Mus musculus Alpha-1,3-mannosyl-glycoprotein 4-beta-N-acetylglucosaminyltransferase B (Mgat4b)

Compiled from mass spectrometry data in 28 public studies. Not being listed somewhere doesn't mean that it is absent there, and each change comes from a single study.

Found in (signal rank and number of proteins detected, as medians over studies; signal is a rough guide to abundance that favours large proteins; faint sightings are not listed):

  primary neurons	#2100 of 9200 (1 study)
  frontal cortex	#1600 of 4200 (1 study)
  colon epithelium (Mus musculus with Citrobacter rodentium)	#2500 of 6300 (1 study)
  late 2-cell embryo	#2600 of 5200 (2 studies)
  late 1-cell embryo	#2700 of 5200 (2 studies, 2600 to 2800)
  MII oocytes	#2700 of 5200 (2 studies, 2700 to 2800)
  B16 cells	#2900 of 5600 (1 study)
  intestinal epithelial cells	#3300 of 7300 (1 study)
  colon epithelial cells	#3300 of 6800 (3 studies, 1800 to 3500)
  Y1 cells	#2400 of 3400 (1 study)
  CD8+ T cells	#3700 of 7700 (1 study)
  ML-1 cells	#3600 of 7000 (1 study)
  kidney tubules	#3400 of 5600 (1 study)
  podocytes	#4100 of 7400 (1 study)
  NIH-3T3 cells	#4200 of 6800 (1 study)
  C2C12 cells	#4400 of 7200 (1 study)
  spinal cord macrophages	#5000 of 8400 (1 study)
  colon	#5000 of 8200 (2 studies, 4800 to 5300)
  mast cells	#4500 of 6600 (1 study)
  microglia	#5000 of 7400 (1 study)
  embryonic fibroblasts	#5400 of 8300 (2 studies, 4800 to 6000)

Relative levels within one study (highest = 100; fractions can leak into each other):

  morula 100, late 1-cell embryo 91, late 2-cell embryo 87, 4-cell embryo 82, down to blastocyst 14
  fractions of 4T1 cells: motile vesicles 100, 2800 g pellet 55, small extracellular vesicles 29, large extracellular vesicles 19, down to blebbisomes 12

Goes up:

  Compound 27 Elovl1 inhibitor (7 days) vs vehicle [membrane fraction of bone marrow cells from INR leukemic mice co-cultured with bone marrow endothelial cells]: 1.8-fold (n=3)
  wild-type C. rodentium-attached cells (6 dpi) vs uninfected [EpCAM+ colonic epithelial cells sorted from distal colon of C57BL/6 mice]: 1.4-fold (n=3)
  CRM12 C. rodentium-attached cells (6 dpi) vs uninfected [EpCAM+ colonic epithelial cells sorted from distal colon of C57BL/6 mice]: 1.5-fold (n=3)

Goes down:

  trametinib plus nintedanib (7 days) vs untreated [secreted proteins in concentrated culture supernatant of mouse 9091 pancreatic cancer cells]: quantified only in 9091 control (n=3)
  4F mini-oocytes (day 21) vs in vivo fully grown oocytes [oocyte-like cells (mini-oocytes) induced in culture from mouse embryonic stem cells vs fully grown oocytes collected from ovaries of mice]: 2.5-fold (n=3)

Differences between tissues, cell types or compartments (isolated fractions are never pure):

  MoVes vs small EVs [extracellular vesicles from mouse 4T1 breast cancer cells]: 3.7-fold higher (n=3)
  MoVes vs large EVs [extracellular vesicles from mouse 4T1 breast cancer cells]: 4.3-fold higher (n=3)